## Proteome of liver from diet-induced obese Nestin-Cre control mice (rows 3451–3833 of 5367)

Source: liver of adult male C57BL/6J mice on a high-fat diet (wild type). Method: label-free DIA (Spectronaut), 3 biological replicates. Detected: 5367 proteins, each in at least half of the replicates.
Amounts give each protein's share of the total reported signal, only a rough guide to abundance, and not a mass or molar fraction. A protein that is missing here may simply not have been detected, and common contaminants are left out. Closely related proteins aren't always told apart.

| gene name | name | amount (ppm) |
| --- | --- | --- |
| Gtf2f2 | General transcription factor IIF subunit 2 | 11 |
| Baiap2 | BAR/IMD domain-containing adapter protein 2 | 11 |
| Ndufaf2 | NADH dehydrogenase [ubiquinone] 1 alpha subcomplex assembly factor 2 | 11 |
| Mindy1 | Ubiquitin carboxyl-terminal hydrolase MINDY-1 | 11 |
| Bckdk | Branched-chain alpha-ketoacid dehydrogenase kinase | 11 |
| Zc3h14 | Zinc finger CCCH domain-containing protein 14 | 11 |
| Pla2g12b | Group XIIB secretory phospholipase A2-like protein | 11 |
| Vps4a | Vacuolar protein sorting-associated protein 4A | 11 |
| Ddx20 | Probable ATP-dependent RNA helicase DDX20 | 11 |
| Kctd12 | BTB/POZ domain-containing protein KCTD12 | 11 |
| Stam | Signal transducing adapter molecule 1 | 11 |
| Ppp1r12b | Isoform of Q8BG95, Protein phosphatase 1 regulatory subunit | 11 |
| Cyp2f2 | Cytochrome P450 2F2 | 11 |
| Ncdn | Neurochondrin | 11 |
| Trappc12 | Trafficking protein particle complex subunit 12 | 11 |
| Steap3 | Isoform of Q8CI59, Metalloreductase STEAP3 | 11 |
| Sf3b6 | Splicing factor 3B subunit 6 | 11 |
| Pcna | Proliferating cell nuclear antigen | 11 |
| Chd2 | Chromodomain-helicase-DNA-binding protein 2 | 11 |
| Plcl2 | Inactive phospholipase C-like protein 2 | 11 |
| Ptpn23 | Tyrosine-protein phosphatase non-receptor type 23 | 11 |
| Mtfr1l | Mitochondrial fission regulator 1-like | 11 |
| Scyl1 | Isoform of Q9EQC5, Protein kinase domain-containing protein | 11 |
| Me2 | NAD-dependent malic enzyme, mitochondrial | 11 |
| Nup93 | Nuclear pore complex protein Nup93 | 11 |
| Hp1bp3 | Heterochromatin protein 1-binding protein 3 | 11 |
| Dock10 | Dedicator of cytokinesis protein 10 | 11 |
| Akap13 | A-kinase anchor protein 13 | 11 |
| Ufsp2 | Ufm1-specific protease 2 | 11 |
| Dnajb2 | DnaJ homolog subfamily B member 2 | 11 |
| Cpeb2 | Cytoplasmic polyadenylation element-binding protein 2 | 11 |
| Taf15 | TAF15 RNA polymerase II, TATA box binding protein (TBP)-associated factor | 11 |
| Bcap29 | B-cell receptor-associated protein 29 | 11 |
| Slc25a25 | Mitochondrial adenyl nucleotide antiporter SLC25A25 | 11 |
| Mtmr10 | Myotubularin-related protein 10 | 11 |
| Ahctf1 | Protein ELYS | 11 |
| Myef2 | Myelin expression factor 2 | 11 |
| Dpep1 | Dipeptidase 1 | 11 |
| Arfgef2 | Brefeldin A-inhibited guanine nucleotide-exchange protein 2 | 11 |
| MGI:2140466 | Uncharacterized protein C1orf50 homolog | 11 |
| Rasgrp2 | RAS guanyl-releasing protein 2 | 11 |
| Ssb | Lupus La protein homolog | 11 |
| Ppm1f | Protein phosphatase 1F | 11 |
| Hspbp1 | Hsp70-binding protein 1 | 11 |
| Heatr1 | HEAT repeat-containing protein 1 | 11 |
| Luzp2 | Leucine zipper protein 2 | 11 |
| Hnmt | Histamine N-methyltransferase | 11 |
| Uba3 | NEDD8-activating enzyme E1 catalytic subunit | 11 |
| Uqcc4 | Ubiquinol-cytochrome c reductase complex assembly factor 4 | 11 |
| Apc | Isoform of Q61315, Adenomatosis polyposis coli | 11 |
| Dgkz | Diacylglycerol kinase zeta | 11 |
| Ppp2r2d | Isoform of Q925E7, Serine/threonine-protein phosphatase 2A 55 kDa regulatory subunit B | 11 |
| Fam241b | Protein FAM241B | 11 |
| Yes1 | Tyrosine-protein kinase Yes | 11 |
| Mrpl41 | Large ribosomal subunit protein mL41 | 11 |
| B4galnt1 | Beta-1,4 N-acetylgalactosaminyltransferase 1 | 11 |
| Grsf1 | G-rich sequence factor 1 | 11 |
| Clec4g | C-type lectin domain family 4 member G | 11 |
| Mrrf | Ribosome-recycling factor, mitochondrial | 10 |
| Ptpn12 | Tyrosine-protein phosphatase non-receptor type 12 | 10 |
| Cops6 | COP9 signalosome complex subunit 6 | 10 |
| Pitpnc1 | Cytoplasmic phosphatidylinositol transfer protein 1 | 10 |
| Mrpl4 | Large ribosomal subunit protein uL4m | 10 |
| Larp1b | HTH La-type RNA-binding domain-containing protein | 10 |
| Dut | Deoxyuridine 5'-triphosphate nucleotidohydrolase | 10 |
| Myorg | Myogenesis-regulating glycosidase | 10 |
| Ttc1 | Tetratricopeptide repeat protein 1 | 10 |
| Tmcc1 | Transmembrane and coiled-coil domains protein 1 | 10 |
| Gatad2b | Transcriptional repressor p66-beta | 10 |
| Cdc26 | Anaphase-promoting complex subunit CDC26 | 10 |
| Hsdl1 | Inactive hydroxysteroid dehydrogenase-like protein 1 | 10 |
| C7 | Complement component C7 | 10 |
| Dennd4c | DENN domain-containing protein 4C | 10 |
| Fyco1 | FYVE and coiled-coil domain-containing protein 1 | 10 |
| Mapre1 | Microtubule-associated protein RP/EB family member 1 | 10 |
| Dennd10 | DENN domain-containing protein 10 | 10 |
| Slc25a44 | Solute carrier family 25 member 44 | 10 |
| Hspa13 | Heat shock 70 kDa protein 13 | 10 |
| Mios | GATOR2 complex protein MIOS | 10 |
| Akr1e2 | 1,5-anhydro-D-fructose reductase | 10 |
| Asap1 | Arf-GAP with SH3 domain, ANK repeat and PH domain-containing protein 1 | 10 |
| Erc1 | ELKS/Rab6-interacting/CAST family member 1 | 10 |
| Dars2 | Aspartate--tRNA ligase, mitochondrial | 10 |
| Ralgapa2 | Ral GTPase-activating protein subunit alpha-2 | 10 |
| Ptprc | Receptor-type tyrosine-protein phosphatase C | 10 |
| Pdcd11 | Protein RRP5 homolog | 10 |
| Ndufb10 | NADH dehydrogenase [ubiquinone] 1 beta subcomplex subunit 10 | 10 |
| Sdsl | Serine dehydratase-like | 10 |
| Tm9sf1 | Transmembrane 9 superfamily member 1 | 10 |
| Aga | N(4)-(beta-N-acetylglucosaminyl)-L-asparaginase | 10 |
| Lancl2 | LanC-like protein 2 | 10 |
| Shroom2 | Protein Shroom2 | 10 |
| Eif2b3 | NTP_transferase domain-containing protein | 10 |
| Ppp4c | Serine/threonine-protein phosphatase 4 catalytic subunit | 10 |
| Klc4 | Kinesin light chain 4 | 10 |
| Abcc9 | ATP-binding cassette sub-family C member 9 | 10 |
| Rictor | Rapamycin-insensitive companion of mTOR | 10 |
| Tnks1bp1 | 182 kDa tankyrase-1-binding protein | 10 |
| Tapbpl | Tapasin-related protein | 10 |
| Dhodh | Dihydroorotate dehydrogenase (quinone), mitochondrial | 10 |
| Golga1 | Golgin subfamily A member 1 | 10 |
| Tnpo3 | Transportin-3 | 10 |
| Ctps1 | CTP synthase 1 | 10 |
| Kank2 | KN motif and ankyrin repeat domain-containing protein 2 | 10 |
| Gimap8 | GTPase IMAP family member 8 | 10 |
| Atp6v1h | V-type proton ATPase subunit H | 10 |
| Syne1 | Nesprin-1 | 10 |
| Dsp | Desmoplakin | 10 |
| Ggct | Gamma-glutamylcyclotransferase | 10 |
| Cyrib | CYFIP-related Rac1 interactor B | 10 |
| Hdac11 | Histone deacetylase 11 | 10 |
| Mocs2 | Molybdopterin synthase catalytic subunit | 10 |
| Ate1 | Arginyl-tRNA--protein transferase 1 | 10 |
| Aplp2 | Isoform of Q06335, Amyloid-like protein 2 | 10 |
| Mrpl42 | Large ribosomal subunit protein mL42 | 10 |
| Actr10 | Actin-related protein 10 | 10 |
| Pik3r1 | Phosphatidylinositol 3-kinase regulatory subunit alpha | 10 |
| C8a | Complement component C8 alpha chain | 10 |
| Trmt61a | tRNA (adenine(58)-N(1))-methyltransferase catalytic subunit TRMT61A | 10 |
| Camlg | Guided entry of tail-anchored proteins factor CAMLG | 10 |
| Ago3 | Protein argonaute-3 | 10 |
| Eepd1 | Endonuclease/exonuclease/phosphatase family domain-containing protein 1 | 10 |
| Tmem245 | Transmembrane protein 245 | 10 |
| Inf2 | Isoform of Q0GNC1, Inverted formin-2 | 10 |
| Ngp | Neutrophilic granule protein | 10 |
| Rabgef1 | Rab5 GDP/GTP exchange factor | 10 |
| Golph3 | Golgi phosphoprotein 3 | 10 |
| Abhd2 | Monoacylglycerol lipase ABHD2 | 10 |
| Supt6h | Transcription elongation factor SPT6 | 10 |
| Cdk18 | Cyclin-dependent kinase 18 | 10 |
| Myh1 | Myosin-1 | 10 |
| Polr2a | DNA-directed RNA polymerase II subunit RPB1 | 9.9 |
| Smad4 | Mothers against decapentaplegic homolog 4 | 9.9 |
| Mrpl2 | Large ribosomal subunit protein uL2m | 9.9 |
| Zfyve1 | Zinc finger FYVE domain-containing protein 1 | 9.9 |
| Lrrfip2 | Isoform of Q91WK0, Leucine-rich repeat flightless-interacting protein 2 | 9.9 |
| Ube2j1 | Ubiquitin-conjugating enzyme E2 J1 | 9.9 |
| Mlf2 | Myeloid leukemia factor 2 | 9.9 |
| Akr1b10 | Aldo-keto reductase family 1, member B10 (aldose reductase) | 9.9 |
| Csnk2a1 | Casein kinase II subunit alpha | 9.9 |
| Skic2 | Superkiller complex protein 2 | 9.9 |
| Fkbp15 | FK506-binding protein 15 | 9.9 |
| Oma1 | Metalloendopeptidase OMA1, mitochondrial | 9.9 |
| Rmnd5a | E3 ubiquitin-protein ligase RMND5A | 9.9 |
| Senp3 | Sentrin-specific protease 3 | 9.8 |
| Pip4k2c | Phosphatidylinositol 5-phosphate 4-kinase type-2 gamma | 9.8 |
| Gpr107 | Protein GPR107 | 9.8 |
| Mterf2 | Transcription termination factor 2, mitochondrial | 9.8 |
| Washc2 | WASH complex subunit 2 | 9.8 |
| Rint1 | RAD50-interacting protein 1 | 9.8 |
| Nat10 | RNA cytidine acetyltransferase | 9.8 |
| Ndc1 | Nucleoporin NDC1 | 9.8 |
| Ngef | Ephexin-1 | 9.8 |
| Exoc5 | Exocyst complex component 5 | 9.8 |
| Sin3a | Paired amphipathic helix protein Sin3a | 9.8 |
| Uaca | Uveal autoantigen with coiled-coil domains and ankyrin repeats | 9.8 |
| Tfrc | Transferrin receptor protein 1 | 9.8 |
| Scrib | Protein scribble homolog | 9.8 |
| Inpp5f | Phosphatidylinositide phosphatase SAC2 | 9.8 |
| Use1 | Vesicle transport protein USE1 | 9.7 |
| Ptprk | Receptor-type tyrosine-protein phosphatase kappa | 9.7 |
| Tdrkh | Tudor and KH domain-containing protein | 9.7 |
| Rock1 | Rho-associated protein kinase 1 | 9.7 |
| Adss1 | Adenylosuccinate synthetase isozyme 1 | 9.7 |
| Afg1l | AFG1-like ATPase | 9.7 |
| Bloc1s5 | Biogenesis of lysosome-related organelles complex 1 subunit 5 | 9.7 |
| Tmx2 | Thioredoxin-related transmembrane protein 2 | 9.7 |
| Hook1 | Protein Hook homolog 1 | 9.7 |
| Cul5 | Cullin-5 | 9.6 |
| Mtus1 | Microtubule-associated tumor suppressor 1 homolog | 9.6 |
| Ube2q1 | Ubiquitin-conjugating enzyme E2 Q1 | 9.6 |
| Pin1 | Peptidyl-prolyl cis-trans isomerase NIMA-interacting 1 | 9.6 |
| Ptpn1 | Tyrosine-protein phosphatase non-receptor type 1 | 9.6 |
| Fat1 | Isoform of A0A1L1SQU7, FAT atypical cadherin 1 | 9.6 |
| Pum2 | Pumilio homolog 2 | 9.6 |
| Mms19 | MMS19 nucleotide excision repair protein homolog | 9.6 |
| Rbm3 | RNA-binding protein 3 | 9.5 |
| Dbr1 | Lariat debranching enzyme | 9.5 |
| Lcat | Phosphatidylcholine-sterol acyltransferase | 9.5 |
| Cdk11b | Cyclin-dependent kinase 11B | 9.5 |
| Sdhaf2 | Succinate dehydrogenase assembly factor 2, mitochondrial | 9.5 |
| MGI:1920717 | Mitochondrial protein C2orf69 homolog | 9.5 |
| Tbc1d4 | TBC1 domain family member 4 | 9.5 |
| Pdcd10 | Programmed cell death protein 10 | 9.5 |
| Usp33 | Ubiquitin carboxyl-terminal hydrolase 33 | 9.5 |
| Xrn1 | Isoform of P97789, 5'-3' exoribonuclease 1 | 9.5 |
| Adnp | Activity-dependent neuroprotector homeobox protein | 9.5 |
| Ctnnbl1 | Beta-catenin-like protein 1 | 9.5 |
| Asb13 | Ankyrin repeat and SOCS box protein 13 | 9.5 |
| Spart | Spartin | 9.4 |
| Smim26 | Gene model 561, (NCBI) | 9.4 |
| Dnajc16 | DnaJ homolog subfamily C member 16 | 9.4 |
| Nup54 | Nuclear pore complex protein Nup54 | 9.4 |
| Prkar2b | cAMP-dependent protein kinase type II-beta regulatory subunit | 9.4 |
| Aqr | RNA helicase aquarius | 9.4 |
| Tenm3 | Teneurin-3 | 9.4 |
| Fut8 | Alpha-(1,6)-fucosyltransferase | 9.4 |
| Rasip1 | Ras-interacting protein 1 | 9.4 |
| Lzic | Protein LZIC | 9.4 |
| Ighg1 | Isoform of P01869, Ig gamma-1 chain C region secreted form | 9.4 |
| Tmem176b | Transmembrane protein 176B | 9.4 |
| Trmt11 | tRNA (guanine(10)-N(2))-methyltransferase TRMT11 | 9.4 |
| Tnik | Isoform of P83510, Tnik protein | 9.4 |
| Myom1 | Myomesin-1 | 9.4 |
| Klc2 | Isoform of O88448, Kinesin light chain | 9.4 |
| Oas1a | 2'-5'-oligoadenylate synthase 1A | 9.4 |
| Nup98 | Nuclear pore complex protein Nup98-Nup96 | 9.3 |
| Pnkd | Probable thioesterase PNKD | 9.3 |
| Zyx | Zyxin | 9.3 |
| Dnajb1 | DnaJ homolog subfamily B member 1 | 9.3 |
| Pus1 | Pseudouridylate synthase 1 homolog | 9.3 |
| Septin4 | Septin-4 | 9.3 |
| Pml | Protein PML | 9.3 |
| Sirt4 | NAD-dependent protein lipoamidase sirtuin-4, mitochondrial | 9.3 |
| Nup133 | Nuclear pore complex protein Nup133 | 9.3 |
| Ldlrap1 | Low density lipoprotein receptor adapter protein 1 | 9.2 |
| Ndst1 | Bifunctional heparan sulfate N-deacetylase/N-sulfotransferase 1 | 9.2 |
| Exoc6b | Exocyst complex component 6B | 9.2 |
| Upp2 | Uridine phosphorylase 2 | 9.2 |
| Ttc7a | Tetratricopeptide repeat protein 7A | 9.2 |
| Commd7 | COMM domain-containing protein 7 | 9.2 |
| Hnrnpdl | Isoform of Q9Z130, Heterogeneous nuclear ribonucleoprotein D-like | 9.2 |
| Irgq | Immunity-related GTPase family Q protein | 9.2 |
| Lemd3 | Inner nuclear membrane protein Man1 | 9.2 |
| Celsr2 | Cadherin EGF LAG seven-pass G-type receptor 2 | 9.2 |
| Mettl17 | Ribosome assembly protein METTL17, mitochondrial | 9.2 |
| Wnk1 | Serine/threonine-protein kinase WNK1 | 9.2 |
| Stab1 | Stabilin-1 | 9.2 |
| Map2k3 | Dual specificity mitogen-activated protein kinase kinase 3 | 9.2 |
| Ubfd1 | Ubiquitin domain-containing protein UBFD1 | 9.2 |
| Pfkp | ATP-dependent 6-phosphofructokinase, platelet type | 9.2 |
| Cyp4a14 | Cytochrome P450 4A14 | 9.2 |
| Nasp | Nuclear autoantigenic sperm protein | 9.1 |
| Rcc2 | Protein RCC2 | 9.1 |
| Usp19 | Ubiquitin carboxyl-terminal hydrolase 19 | 9.1 |
| Slc30a10 | Calcium/manganese antiporter SLC30A10 | 9.1 |
| Ttn | Isoform of A2ASS6, Titin | 9.1 |
| Man1b1 | Endoplasmic reticulum mannosyl-oligosaccharide 1,2-alpha-mannosidase | 9.1 |
| Trim26 | Tripartite motif-containing protein 26 | 9.1 |
| Vps41 | Vacuolar protein sorting-associated protein 41 homolog | 9.1 |
| Sart1 | U4/U6.U5 tri-snRNP-associated protein 1 | 9.1 |
| Fsd2 | Fibronectin type III and SPRY domain-containing protein 2 | 9.1 |
| Inpp1 | Inositol polyphosphate 1-phosphatase | 9.1 |
| Nfix | Nuclear factor 1 X-type | 9.1 |
| Ssh3 | Protein phosphatase Slingshot homolog 3 | 9 |
| Atp6v0c | V-type proton ATPase 16 kDa proteolipid subunit c | 9 |
| Sparcl1 | SPARC-like protein 1 | 9 |
| Tmem87a | Transmembrane protein 87A | 9 |
| Mertk | Tyrosine-protein kinase Mer | 9 |
| Ppp1r8 | Nuclear inhibitor of protein phosphatase 1 | 9 |
| Plxnb1 | Plexin-B1 | 9 |
| Mkrn2 | E3 ubiquitin-protein ligase makorin-2 | 9 |
| Ppig | Peptidyl-prolyl cis-trans isomerase G | 9 |
| Dguok | Deoxyguanosine kinase, mitochondrial | 9 |
| Dnmt1 | DNA (cytosine-5)-methyltransferase 1 | 9 |
| Kbtbd11 | Kelch repeat and BTB domain-containing protein 11 | 9 |
| Prpf40a | Pre-mRNA-processing factor 40 homolog A | 9 |
| Pkp4 | Plakophilin-4 | 9 |
| Syne2 | Nesprin-2 | 9 |
| Nolc1 | Nucleolar and coiled-body phosphoprotein 1 | 8.9 |
| Fggy | FGGY carbohydrate kinase domain-containing protein | 8.9 |
| Elp3 | Elongator complex protein 3 | 8.9 |
| Rbm17 | Splicing factor 45 | 8.9 |
| Scyl2 | SCY1-like protein 2 | 8.9 |
| Scap | Sterol regulatory element-binding protein cleavage-activating protein | 8.9 |
| Snrpf | Small nuclear ribonucleoprotein F | 8.9 |
| Ctu2 | Cytoplasmic tRNA 2-thiolation protein 2 | 8.9 |
| Lyar | Cell growth-regulating nucleolar protein | 8.9 |
| Fhod1 | FH1/FH2 domain-containing protein 1 | 8.9 |
| Ptbp2 | Polypyrimidine tract-binding protein 2 | 8.9 |
| Pten | Phosphatidylinositol 3,4,5-trisphosphate 3-phosphatase and dual-specificity protein phosphatase PTEN | 8.9 |
| Atpaf1 | ATP synthase mitochondrial F1 complex assembly factor 1 | 8.9 |
| Ddah2 | Putative hydrolase DDAH2 | 8.9 |
| Myo19 | Unconventional myosin-XIX | 8.9 |
| Nat9 | Alpha/beta-tubulin-N-acetyltransferase 9 | 8.9 |
| Hpca | Isoform of P84075, Neuron-specific calcium-binding protein hippocalcin | 8.9 |
| Atl1 | Atlastin-1 | 8.9 |
| Med1 | Mediator of RNA polymerase II transcription subunit 1 | 8.9 |
| Wdr81 | WD repeat-containing protein 81 | 8.9 |
| Ctr9 | RNA polymerase-associated protein CTR9 homolog | 8.8 |
| Ublcp1 | Ubiquitin-like domain-containing CTD phosphatase 1 | 8.8 |
| Pank4 | 4'-phosphopantetheine phosphatase | 8.8 |
| Ncbp1 | Nuclear cap-binding protein subunit 1 | 8.8 |
| C1rl | Complement C1r subcomponent-like protein | 8.8 |
| Capn7 | Calpain-7 | 8.8 |
| Ddx23 | RNA helicase | 8.8 |
| Lars2 | Probable leucine--tRNA ligase, mitochondrial | 8.8 |
| Stx18 | Syntaxin-18 | 8.8 |
| Pfdn6 | Prefoldin subunit 6 | 8.8 |
| Ppp2r1b | Serine/threonine-protein phosphatase 2A 65 kDa regulatory subunit A beta isoform | 8.8 |
| Tacc2 | Isoform of Q9JJG0, TACC_C domain-containing protein | 8.8 |
| Dnase2b | Deoxyribonuclease-2-beta | 8.8 |
| Mink1 | Misshapen-like kinase 1 | 8.8 |
| Ythdf3 | YTH domain-containing family protein 3 | 8.7 |
| Stx2 | Syntaxin-2 | 8.7 |
| Rbm25 | RNA-binding protein 25 | 8.7 |
| Xpo4 | Exportin-4 | 8.7 |
| Atg16l1 | Autophagy-related protein 16-1 | 8.7 |
| Zranb2 | Zinc finger Ran-binding domain-containing protein 2 | 8.7 |
| Pggt1b | Geranylgeranyl transferase type-1 subunit beta | 8.7 |
| Txn2 | Thioredoxin, mitochondrial | 8.7 |
| Mkln1 | Muskelin | 8.7 |
| Thbs1 | Thrombospondin-1 | 8.7 |
| Nol6 | Nucleolar protein 6 | 8.7 |
| Abraxas2 | BRISC complex subunit Abraxas 2 | 8.7 |
| Mgst3 | Glutathione S-transferase 3, mitochondrial | 8.7 |
| Nisch | Nischarin | 8.7 |
| Arvcf | Isoform of P98203, Armadillo repeat protein deleted in velo-cardio-facial syndrome homolog | 8.7 |
| Comtd1 | Catechol O-methyltransferase domain-containing protein 1 | 8.7 |
| Twf2 | Twinfilin-2 | 8.7 |
| C5 | Complement C5 | 8.7 |
| Tmem43 | Transmembrane protein 43 | 8.6 |
| Foxp1 | Isoform of P58462, Fork-head domain-containing protein | 8.6 |
| Dpt | Dermatopontin | 8.6 |
| Lpl | Lipoprotein lipase | 8.6 |
| Csnk2a2 | Casein kinase II subunit alpha' | 8.6 |
| Nagk | N-acetyl-D-glucosamine kinase | 8.6 |
| Mospd1 | Motile sperm domain-containing protein 1 | 8.6 |
| Ankrd13a | Ankyrin repeat domain-containing protein 13A | 8.6 |
| Ube3b | Ubiquitin-protein ligase E3B | 8.6 |
| Robo1 | Isoform of O89026, Roundabout homolog 1 | 8.6 |
| Vav2 | Guanine nucleotide exchange factor VAV2 | 8.6 |
| Tep1 | Telomerase protein component 1 | 8.6 |
| Pdgfrb | Platelet-derived growth factor receptor beta | 8.6 |
| Sptlc2 | Serine palmitoyltransferase 2 | 8.6 |
| Pex13 | Peroxisomal membrane protein PEX13 | 8.6 |
| Abca1 | Phospholipid-transporting ATPase ABCA1 | 8.5 |
| Fhip2a | FHF complex subunit HOOK interacting protein 2A | 8.5 |
| Lsp1 | Lymphocyte-specific protein 1 | 8.5 |
| Pld3 | 5'-3' exonuclease PLD3 | 8.5 |
| Ubtf | Nucleolar transcription factor 1 | 8.5 |
| Ppp3cb | Serine/threonine-protein phosphatase 2B catalytic subunit beta isoform | 8.5 |
| Cd99l2 | CD99 antigen-like protein 2 | 8.5 |
| Vipas39 | Spermatogenesis-defective protein 39 homolog | 8.5 |
| Pop7 | Ribonuclease P protein subunit p20 | 8.5 |
| Washc3 | WASH complex subunit 3 | 8.4 |
| Elp1 | Elongator complex protein 1 | 8.4 |
| Rab4b | Ras-related protein Rab-4B | 8.4 |
| Abhd10 | Palmitoyl-protein thioesterase ABHD10, mitochondrial | 8.4 |
| Chchd6 | MICOS complex subunit Mic25 | 8.4 |
| Nhsl3 | NHS-like protein 3 | 8.4 |
| Dusp22 | Dual specificity protein phosphatase 22 | 8.4 |
| Thnsl1 | Threonine synthase-like 1 | 8.4 |
| Zswim8 | Zinc finger SWIM domain-containing protein 8 | 8.4 |
| Elovl1 | Very long chain fatty acid elongase 1 | 8.4 |
| Srprb | Signal recognition particle receptor subunit beta | 8.4 |
| F13b | Coagulation factor XIII B chain | 8.4 |
| Wwox | WW domain-containing oxidoreductase | 8.4 |
| Ggt1 | Glutathione hydrolase 1 proenzyme | 8.4 |
| Med23 | Mediator of RNA polymerase II transcription subunit 23 | 8.4 |
| Vps11 | Vacuolar protein sorting-associated protein 11 homolog | 8.4 |
| Tubgcp2 | Gamma-tubulin complex component 2 | 8.3 |
| Slc25a16 | Solute carrier family 25 member 16 | 8.3 |
| Sec24b | Sec24-related gene family, member B (S. cerevisiae) | 8.3 |
| Sars2 | Serine--tRNA ligase, mitochondrial | 8.3 |
| Golga3 | Golgin subfamily A member 3 | 8.3 |
| Tyk2 | Non-receptor tyrosine-protein kinase TYK2 | 8.3 |
| Uhrf1bp1 | Chorein_N domain-containing protein | 8.3 |
| Tom1l1 | TOM1-like protein 1 | 8.3 |
| Commd8 | COMM domain-containing protein 8 | 8.3 |
| Ccdc88a | Girdin | 8.3 |
| Bcs1l | Mitochondrial chaperone BCS1 | 8.3 |
| Cacnb1 | Isoform of Q8R3Z5, Calcium channel voltage-dependent subunit beta 1 | 8.3 |
| Top2b | DNA topoisomerase 2-beta | 8.3 |
| Dvl3 | Segment polarity protein dishevelled homolog DVL-3 | 8.2 |
| Armc6 | Armadillo repeat-containing protein 6 | 8.2 |
| Mphosph10 | U3 small nucleolar ribonucleoprotein protein MPP10 | 8.2 |
| Tex10 | Testis-expressed protein 10 | 8.2 |
| Traf6 | TNF receptor-associated factor 6 | 8.2 |
| Hdac6 | Protein deacetylase HDAC6 | 8.2 |
| Seh1l | Nucleoporin SEH1 | 8.2 |
| Tom1 | Target of Myb1 membrane trafficking protein | 8.2 |
| Dtna | Dystrobrevin alpha | 8.2 |
| Clcn7 | H(+)/Cl(-) exchange transporter 7 | 8.2 |
| Hnrnph2 | Heterogeneous nuclear ribonucleoprotein H2 | 8.2 |
| Phykpl | 5-phosphohydroxy-L-lysine phospho-lyase | 8.1 |
| Lama4 | Laminin subunit alpha-4 | 8.1 |
| Mpo | Myeloperoxidase | 8.1 |
| Chmp3 | Charged multivesicular body protein 3 | 8.1 |
| Ntmt1 | N-terminal Xaa-Pro-Lys N-methyltransferase 1 | 8.1 |
| Ddx56 | Probable ATP-dependent RNA helicase DDX56 | 8.1 |
| Tomm5 | Mitochondrial import receptor subunit TOM5 homolog | 8.1 |
| Rabgap1 | Rab GTPase-activating protein 1 | 8.1 |